# Peroxisomal membrane 22 kDa (Mpv17/PMP22) family protein (At5g19750), Arabidopsis thaliana [AT5G19750]

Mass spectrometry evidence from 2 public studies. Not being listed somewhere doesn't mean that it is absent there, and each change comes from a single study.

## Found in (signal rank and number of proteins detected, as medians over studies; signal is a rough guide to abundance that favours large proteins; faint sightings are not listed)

seed — #4100 of 7800 (1 study)

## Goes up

Arabidopsis thaliana plants; carbon starvation vs control with carbon, in atg5 knockout: 5.7-fold (n=4)

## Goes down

Arabidopsis thaliana Col-0 plants; nitrogen starvation vs control with nitrogen: 6.6-fold (n=4)
Arabidopsis thaliana plants; nitrogen starvation vs control with nitrogen, in atg5 knockout: 4.9-fold (n=4)
Arabidopsis thaliana plants; nitrogen starvation vs control with nitrogen, in atg7 knockout: 27-fold (n=4)
Arabidopsis thaliana plants; nitrogen starvation vs control with nitrogen, in atg8 nine-gene mutant: 36-fold (n=4)